# Transitional endoplasmic reticulum ATPase homolog 1 (cdc-48.1), Caenorhabditis elegans

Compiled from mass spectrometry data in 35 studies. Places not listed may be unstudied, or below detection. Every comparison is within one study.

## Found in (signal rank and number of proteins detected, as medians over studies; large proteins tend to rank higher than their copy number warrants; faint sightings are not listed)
  whole animal  #160 of 3300 (4 studies, 96 to 540)
  embryo  #130 of 1900 (1 study)
  gonad  #190 of 2500 (1 study)
  whole body (Caenorhabditis elegans with Salmonella enterica)  #73 of 320 (1 study)
  intestine  #200 of 2100 (1 study)
  dauer larva  #260 of 3100 (1 study)
  whole organism  #290 of 3800 (7 studies, 140 to 560)
  gravid adult  #300 of 3400 (1 study)
  whole worm  #210 of 1400 (1 study)
  larva  #320 of 3300 (1 study)
  young adult  #310 of 3000 (4 studies, 49 to 710)
  adult worm  #320 of 2100 (1 study)
  L4 larva  #440 of 3800 (2 studies, 360 to 520)
  germline  #190 of 720 (1 study)
  whole body  #490 of 3300 (10 studies, middle half 110 to 650)

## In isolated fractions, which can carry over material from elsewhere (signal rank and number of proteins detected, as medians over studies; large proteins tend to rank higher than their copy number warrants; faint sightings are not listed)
  whole-animal lysate, insoluble fraction  #53 of 2700 (1 study)
  whole-animal lysate, soluble fraction  #91 of 4000 (1 study)
  whole animal, insoluble fraction  #130 of 3900 (1 study)
  larva, soluble fraction  #140 of 790 (1 study)
  L4 larva, mitochondria  #440 of 5900 (1 study)
  whole animal, polysomes  #750 of 2900 (1 study)

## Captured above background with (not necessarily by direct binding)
  anti-Lys48-linked polyubiquitin IP vs anti-FLAG control IP — immunoprecipitates from wild-type Caenorhabditis elegans at day 5 of adulthood — 5.2× (n=3)
  GCN-1 pull-down vs N2 control — GFP-Trap pull-downs from Caenorhabditis elegans — 2.3× (n=3)